# ZFYVE16 – Uncharacterized protein in Sus scrofa

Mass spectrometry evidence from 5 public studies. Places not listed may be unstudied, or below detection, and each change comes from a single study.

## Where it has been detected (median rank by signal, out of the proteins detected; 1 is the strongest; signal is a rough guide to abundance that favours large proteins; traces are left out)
- anterior pituitary cells; #1800 of 6400 (1 study)
- pancreatic ductal organoids; #3400 of 8300 (1 study)
- left ventricle; #2700 of 5000 (1 study)
- right ventricle; #3000 of 5000 (1 study)
- left atrium; #3100 of 5200 (1 study)
- right atrium; #3200 of 5200 (1 study)
- lung; #3700 of 6100 (1 study)
- pancreas; #4000 of 6900 (1 study)